## OGN Mimecan, Gallus gallus

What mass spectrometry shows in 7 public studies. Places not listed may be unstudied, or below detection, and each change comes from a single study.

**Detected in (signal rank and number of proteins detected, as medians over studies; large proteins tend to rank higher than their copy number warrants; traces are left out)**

* breast muscle  no. 120 of 840 (2 studies, 73 to 160)
* blood plasma  no. 240 of 660 (1 study)
* liver  no. 1100 of 5300 (1 study)
* bursa of Fabricius (Gallus gallus with Reticuloendotheliosis virus)  no. 1400 of 5600 (1 study)
* brain  no. 2600 of 6300 (1 study)

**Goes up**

* resilient vs susceptible birds, 48 h after H7N1 HPAIV infection [blood plasma of Ross 308 broiler chickens]: 2.1× (n=2)

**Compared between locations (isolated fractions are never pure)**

* migrasomes (collagen) vs cell body [Gallus gallus embryo cells]: 1.9× higher (n=3)